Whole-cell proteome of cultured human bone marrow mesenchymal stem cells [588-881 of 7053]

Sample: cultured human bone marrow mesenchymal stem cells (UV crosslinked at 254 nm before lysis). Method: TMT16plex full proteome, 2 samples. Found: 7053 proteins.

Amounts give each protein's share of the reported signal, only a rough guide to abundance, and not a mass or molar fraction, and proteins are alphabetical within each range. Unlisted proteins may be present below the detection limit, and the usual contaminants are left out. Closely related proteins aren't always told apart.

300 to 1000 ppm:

| gene | protein name |
| --- | --- |
| ABCF1 | ATP-binding cassette sub-family F member 1 |
| ACAT1 | Acetyl-CoA acetyltransferase, mitochondrial |
| ACIN1 | Apoptotic chromatin condensation inducer in the nucleus |
| ACO1 | Cytoplasmic aconitate hydratase |
| ADSS2 | Adenylosuccinate synthetase isozyme 2 |
| AFG3L2 | Mitochondrial inner membrane m-AAA protease component AFG3L2 |
| AHSA1 | Activator of 90 kDa heat shock protein ATPase homolog 1 |
| AP1G1 | AP-1 complex subunit gamma-1 |
| APEH | Acylamino-acid-releasing enzyme |
| APMAP | Adipocyte plasma membrane-associated protein |
| ARHGAP18 | Rho GTPase-activating protein 18 |
| ARPC3 | Actin-related protein 2/3 complex subunit 3 |
| ATP6V1E1 | V-type proton ATPase subunit E 1 |
| BAZ1B | Tyrosine-protein kinase BAZ1B |
| BCLAF1 | Bcl-2-associated transcription factor 1 |
| CCAR2 | Cell cycle and apoptosis regulator protein 2 |
| CCDC88A | Girdin |
| CDC27 | Cell division cycle 27, isoform CRA_c |
| CFL1 | Cofilin-1 |
| CHMP1A | Charged multivesicular body protein 1a |
| CLIC1 | Chloride intracellular channel protein 1 |
| CLIC4 | Chloride intracellular channel protein 4 |
| CLINT1 | Clathrin interactor 1 |
| CLIP2 | CAP-Gly domain-containing linker protein 2 |
| CLUH | Clustered mitochondria protein homolog |
| COPG1 | Coatomer subunit gamma-1 |
| CORO1B | Coronin-1B |
| COTL1 | Coactosin-like protein |
| COX4I1 | Cytochrome c oxidase subunit 4 isoform 1, mitochondrial |
| CRIP2 | Cysteine-rich protein 2 |
| CSRP1 | Cysteine and glycine-rich protein 1 |
| CTSD | Cathepsin D |
| CUL2 | Cullin-2 |
| CUL3 | Cullin-3 |
| CYFIP1 | Cytoplasmic FMR1-interacting protein 1 |
| DDOST | Dolichyl-diphosphooligosaccharide--protein glycosyltransferase 48 kDa subunit |
| DDX42 | ATP-dependent RNA helicase DDX42 |
| DKC1 | H/ACA ribonucleoprotein complex subunit DKC1 |
| DNAJB4 | DnaJ homolog subfamily B member 4 |
| DNM2 | Dynamin-2 |
| DNMT1 | DNA (cytosine-5)-methyltransferase 1 |
| DNTTIP2 | Deoxynucleotidyltransferase terminal-interacting protein 2 |
| DPP3 | Dipeptidyl peptidase 3 |
| DPYSL3 | Dihydropyrimidinase-related protein 3 |
| DSTN | Destrin |
| DYNC1LI1 | Cytoplasmic dynein 1 light intermediate chain 1 |
| ECHS1 | Enoyl-CoA hydratase, mitochondrial |
| EFL1 | Elongation factor-like GTPase 1 |
| EIF2S3 | Eukaryotic translation initiation factor 2 subunit 3 |
| EIF3D | Eukaryotic translation initiation factor 3 subunit D |
| EIF3G | Eukaryotic translation initiation factor 3 subunit G |
| EIF4G3 | Eukaryotic translation initiation factor 4 gamma 3 |
| EIF5 | Eukaryotic translation initiation factor 5 |
| EIF5A | Eukaryotic translation initiation factor 5A |
| EML4 | Echinoderm microtubule-associated protein-like 4 |
| ERC1 | ELKS/Rab6-interacting/CAST family member 1 |
| ETFA | Electron transfer flavoprotein subunit alpha, mitochondrial |
| ETFB | Electron transfer flavoprotein subunit beta |
| EZR | Ezrin |
| FADS2 | Acyl-CoA 6-desaturase |
| FAM114A1 | Protein NOXP20 |
| FAT1 | Protocadherin Fat 1 |
| FKBP3 | Peptidyl-prolyl cis-trans isomerase FKBP3 |
| FKBP9 | Peptidyl-prolyl cis-trans isomerase FKBP9 |
| FNDC3B | Fibronectin type III domain-containing protein 3B |
| GALNT2 | Polypeptide N-acetylgalactosaminyltransferase 2 |
| GAPVD1 | GTPase-activating protein and VPS9 domain-containing protein 1 |
| GEMIN5 | Gem-associated protein 5 |
| GFM1 | Elongation factor G, mitochondrial |
| GOT1 | Aspartate aminotransferase, cytoplasmic |
| GSPT1 | Eukaryotic peptide chain release factor GTP-binding subunit ERF3A |
| GSS | Glutathione synthetase |
| GSTK1 | Glutathione S-transferase kappa 1 |
| GSTP1 | Glutathione S-transferase P |
| GYS1 | Glycogen [starch] synthase, muscle |
| H1-5 | Histone H1.5 |
| H6PD | GDH/6PGL endoplasmic bifunctional protein |
| HCFC1 | Host cell factor 1 |
| HERC4 | Probable E3 ubiquitin-protein ligase HERC4 |
| HNRNPA3 | Heterogeneous nuclear ribonucleoprotein A3 |
| HNRNPF | Heterogeneous nuclear ribonucleoprotein F |
| HNRNPL | Heterogeneous nuclear ribonucleoprotein L |
| HP1BP3 | Heterochromatin protein 1-binding protein 3 |
| HSD17B12 | Very-long-chain 3-oxoacyl-CoA reductase |
| IARS2 | Isoleucine--tRNA ligase, mitochondrial |
| IDE | Insulin-degrading enzyme |
| IDI1 | Isopentenyl-diphosphate Delta-isomerase 1 |
| IGF2BP2 | Insulin-like growth factor 2 mRNA-binding protein 2 |
| ILF2 | Interleukin enhancer-binding factor 2 |
| IPO5 | Importin-5 |
| ITGA5 | Integrin alpha-5 |
| LAMC1 | Laminin subunit gamma-1 |
| LGALS1 | Galectin-1 |
| LONP1 | Lon protease homolog, mitochondrial |
| LSS | Lanosterol synthase |
| LTA4H | Leukotriene A-4 hydrolase |
| LUZP1 | Leucine zipper protein 1 |
| MANF | Mesencephalic astrocyte-derived neurotrophic factor |
| MAP4K4 | Mitogen-activated protein kinase kinase kinase kinase 4 |
| MAPRE1 | Microtubule-associated protein RP/EB family member 1 |
| MCM2 | DNA replication licensing factor MCM2 |
| MCM4 | DNA replication licensing factor MCM4 |
| MCM6 | DNA replication licensing factor MCM6 |
| MDN1 | Midasin |
| MMP14 | Matrix metalloproteinase-14 |
| MOV10 | Helicase MOV-10 |
| MRTO4 | mRNA turnover protein 4 homolog |
| MYLK | Myosin light chain kinase, smooth muscle |
| MYO1E | Unconventional myosin-Ie |
| NCAPD2 | Condensin complex subunit 1 |
| NCLN | BOS complex subunit NCLN |
| NDUFV1 | NADH dehydrogenase (Ubiquinone) flavoprotein 1, 51kDa, isoform CRA_c |
| NEXN | Nexilin |
| NOP2 | 28S rRNA (cytosine(4447)-C(5))-methyltransferase |
| NRDC | Nardilysin |
| NSDHL | Sterol-4-alpha-carboxylate 3-dehydrogenase, decarboxylating |
| NSFL1C | NSFL1 cofactor p47 |
| NT5DC2 | 5'-nucleotidase domain-containing protein 2 |
| NUP155 | Nuclear pore complex protein Nup155 |
| NUP214 | Nuclear pore complex protein Nup214 |
| OPTN | Optineurin |
| PABPC1 | Polyadenylate-binding protein 1 |
| PAFAH1B1 | Platelet-activating factor acetylhydrolase IB subunit alpha |
| PAK2 | Serine/threonine-protein kinase PAK 2 |
| PCNA | Proliferating cell nuclear antigen |
| PDLIM5 | PDZ and LIM domain protein 5 |
| PDLIM7 | PDZ and LIM domain protein 7 |
| PDXDC1 | Pyridoxal-dependent decarboxylase domain-containing protein 1 |
| PFAS | Phosphoribosylformylglycinamidine synthase |
| PFKL | ATP-dependent 6-phosphofructokinase, liver type |
| PGM2 | Phosphopentomutase |
| PLCB3 | 1-phosphatidylinositol 4,5-bisphosphate phosphodiesterase beta-3 |
| PLCG1 | 1-phosphatidylinositol 4,5-bisphosphate phosphodiesterase gamma-1 |
| PLXNB2 | Plexin-B2 |
| POLR2B | DNA-directed RNA polymerase subunit beta |
| PPM1G | Protein phosphatase 1G |
| PPP5C | Serine/threonine-protein phosphatase |
| PRKCSH | Glucosidase 2 subunit beta |
| PRMT5 | Protein arginine N-methyltransferase 5 |
| PSMA1 | Proteasome subunit alpha type-1 |
| PSMA4 | Proteasome subunit alpha type-4 |
| PSMA6 | Proteasome subunit alpha type |
| PSMD6 | 26S proteasome non-ATPase regulatory subunit 6 |
| PSMD8 | 26S proteasome non-ATPase regulatory subunit 8 |
| PSME4 | Proteasome activator complex subunit 4 |
| PTGR1 | Prostaglandin reductase 1 |
| RAB1A | Ras-related protein Rab-1A |
| RAB8A | Ras-related protein Rab-8A |
| RALY | RNA-binding protein Raly |
| RANGAP1 | Ran GTPase-activating protein 1 |
| RAP1GDS1 | Rap1 GTPase-GDP dissociation stimulator 1 |
| RAPH1 | Ras-associated and pleckstrin homology domains-containing protein 1 |
| RBM28 | RNA-binding protein 28 |
| RCN1 | Reticulocalbin-1 |
| RIC8A | Chaperone Ric-8A |
| RNF213 | E3 ubiquitin-protein ligase RNF213 |
| RO60 | RNA-binding protein RO60 |
| RPAP3 | RNA polymerase II-associated protein 3 |
| RPL12 | Large ribosomal subunit protein uL11 |
| RPL18 | Large ribosomal subunit protein eL18 |
| RPL18A | Large ribosomal subunit protein eL20 |
| RPL19 | Ribosomal protein L19 |
| RPL21 | Large ribosomal subunit protein eL21 |
| RPL22L1 | 60S ribosomal protein L22-like 1 |
| RPL24 | Large ribosomal subunit protein eL24 |
| RPL35A | Large ribosomal subunit protein eL33 |
| RPL36 | Large ribosomal subunit protein eL36 |
| RPS11 | Small ribosomal subunit protein uS17 |
| RPS15A | Small ribosomal subunit protein uS8 |
| RPS5 | 40S ribosomal protein S5 |
| RPS6 | Small ribosomal subunit protein eS6 |
| RPS7 | Small ribosomal subunit protein eS7 |
| RRP12 | RRP12-like protein |
| RUVBL1 | RuvB-like 1 |
| SCARB2 | Lysosome membrane protein 2 |
| SCFD1 | Sec1 family domain-containing protein 1 |
| SEC16A | Protein transport protein Sec16A |
| SET | Protein SET |
| SF3A3 | Splicing factor 3A subunit 3 |
| SFXN3 | Sideroflexin |
| SH3GL1 | Endophilin-A2 |
| SH3PXD2B | SH3 and PX domain-containing protein 2B |
| SKIC2 | Superkiller complex protein 2 |
| SLC25A24 | Mitochondrial adenyl nucleotide antiporter SLC25A24 |
| SMTN | Smoothelin |
| SNX6 | Sorting nexin 6, isoform CRA_b |
| SPCS2 | Signal peptidase complex subunit 2 |
| SQOR | Sulfide:quinone oxidoreductase, mitochondrial |
| SRP68 | Signal recognition particle subunit SRP68 |
| SRPRB | Signal recognition particle receptor subunit beta |
| SRSF1 | Serine/arginine-rich-splicing factor 1 |
| SSRP1 | FACT complex subunit SSRP1 |
| ST13 | Hsc70-interacting protein |
| STAT3 | Signal transducer and activator of transcription 3 |
| SUB1 | Activated RNA polymerase II transcriptional coactivator p15 |
| SUCLA2 | Succinate--CoA ligase [ADP-forming] subunit beta, mitochondrial |
| SUPT5H | Transcription elongation factor SPT5 |
| TFRC | Transferrin receptor protein 1 |
| TJP2 | Tight junction protein 2 |
| TMED10 | Transmembrane emp24 domain-containing protein 10 |
| TMED2 | Transmembrane emp24 domain-containing protein 2 |
| TNPO1 | Transportin-1 |
| TRIOBP | TRIO and F-actin-binding protein |
| TRIP12 | E3 ubiquitin-protein ligase TRIP12 |
| TWF2 | Twinfilin-2 |
| UBAP2L | Ubiquitin-associated protein 2-like |
| UBTF | Nucleolar transcription factor 1 |
| UMPS | Uridine 5'-monophosphate synthase |
| USP15 | Ubiquitin carboxyl-terminal hydrolase 15 |
| USP7 | Ubiquitin carboxyl-terminal hydrolase 7 |
| UTP14A | U3 small nucleolar RNA-associated protein 14 homolog A |
| VARS1 | Valine--tRNA ligase |
| VBP1 | Prefoldin subunit 3 |
| VCAN | Versican core protein |
| VDAC2 | Non-selective voltage-gated ion channel VDAC2 |
| VDAC3 | Non-selective voltage-gated ion channel VDAC3 |
| VPS13C | Intermembrane lipid transfer protein VPS13C |
| VPS26A | Vacuolar protein sorting-associated protein 26A |
| WARS1 | Tryptophan--tRNA ligase, cytoplasmic |
| WDR11 | WD repeat-containing protein 11 |
| XRCC5 | X-ray repair cross-complementing protein 5 |
| XRN2 | 5'-3' exoribonuclease 2 |

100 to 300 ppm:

| gene name | protein |
| --- | --- |
| ACOT9 | Acyl-coenzyme A thioesterase 9, mitochondrial |
| AHCTF1 | Protein ELYS |
| ALYREF | THO complex subunit 4 |
| ARFGAP3 | ADP-ribosylation factor GTPase-activating protein 3 |
| ATP5PB | ATP synthase peripheral stalk subunit b, mitochondrial |
| ATP6V1C1 | V-type proton ATPase subunit C 1 |
| BGN | Biglycan |
| BIN1 | Myc box-dependent-interacting protein 1 |
| CAT | Catalase |
| COPS2 | COP9 signalosome complex subunit 2 |
| CUL5 | Cullin-5 |
| CYB5R3 | NADH-cytochrome b5 reductase 3 |
| DAP3 | Small ribosomal subunit protein mS29 |
| DARS | Aspartate--tRNA ligase, cytoplasmic |
| DCTN2 | Dynactin subunit 2 |
| DDX18 | ATP-dependent RNA helicase DDX18 |
| DDX46 | Probable ATP-dependent RNA helicase DDX46 |
| DHX29 | ATP-dependent RNA helicase DHX29 |
| DLAT | Dihydrolipoyllysine-residue acetyltransferase component of pyruvate dehydrogenase complex, mitochondrial |
| DLST | Dihydrolipoyllysine-residue succinyltransferase component of 2-oxoglutarate dehydrogenase complex, mitochondrial |
| DPP9 | Dipeptidyl peptidase 9 |
| EHD4 | EH domain-containing protein 4 |
| EIF2S2 | Eukaryotic translation initiation factor 2 subunit 2 |
| ERBIN | Erbin |
| EXOC2 | Exocyst complex component 2 |
| FARSA | Phenylalanine--tRNA ligase alpha subunit |
| FTSJ3 | pre-rRNA 2'-O-ribose RNA methyltransferase FTSJ3 |
| GBE1 | 1,4-alpha-glucan-branching enzyme |
| GCC2 | GRIP and coiled-coil domain-containing protein 2 |
| GOLGA2 | Golgin subfamily A member 2 |
| GPS1 | COP9 signalosome complex subunit 1 |
| HEXB | Beta-hexosaminidase subunit beta |
| HOOK3 | Protein Hook homolog 3 |
| KANK2 | KN motif and ankyrin repeat domain-containing protein 2 |
| KIAA1524 | Protein CIP2A |
| LMAN2 | Vesicular integral-membrane protein VIP36 |
| LMF2 | Lipase maturation factor 2 |
| MAP7D1 | MAP7 domain-containing protein 1 |
| MAPK1 | Mitogen-activated protein kinase 1 |
| ME1 | NADP-dependent malic enzyme |
| MTAP | S-methyl-5'-thioadenosine phosphorylase |
| MYO5A | Unconventional myosin-Va |
| NAMPT | Nicotinamide phosphoribosyltransferase |
| OGDH | 2-oxoglutarate dehydrogenase complex component E1 |
| PCYOX1 | Prenylcysteine oxidase 1 |
| PFKM | ATP-dependent 6-phosphofructokinase, muscle type |
| PITPNB | Phosphatidylinositol transfer protein beta isoform |
| PNO1 | RNA-binding protein PNO1 |
| POR | NADPH--cytochrome P450 reductase |
| PPID | Peptidyl-prolyl cis-trans isomerase D |
| PRKAR1A | cAMP-dependent protein kinase type I-alpha regulatory subunit |
| PSMA3 | Proteasome subunit alpha type-3 |
| PSMD5 | 26S proteasome non-ATPase regulatory subunit 5 |
| RAB18 | Ras-related protein Rab-18 |
| RASA1 | Ras GTPase-activating protein 1 |
| RPL34 | Large ribosomal subunit protein eL34 |
| RPL38 | Large ribosomal subunit protein eL38 |
| RSU1 | Ras suppressor protein 1 |
| SEMA7A | Semaphorin-7A |
| SLFN5 | Schlafen family member 5 |
| STUB1 | E3 ubiquitin-protein ligase CHIP |
| STX5 | Syntaxin-5 |
| TBCE | Tubulin-specific chaperone E |
| TCEB2 | Transcription elongation factor B (SIII), polypeptide 2 (18kDa, elongin B), isoform CRA_b |
| TP53BP1 | Tumor suppressor p53-binding protein 1 |
| TUBGCP2 | Gamma-tubulin complex component 2 |
| UCHL1 | Ubiquitin carboxyl-terminal hydrolase |
| USP14 | Ubiquitin carboxyl-terminal hydrolase 14 |
| USP24 | Ubiquitin carboxyl-terminal hydrolase 24 |
| VARS | Valine--tRNA ligase |
| ZFR | Zinc finger RNA-binding protein |
| ZNF638 | Zinc finger protein 638 |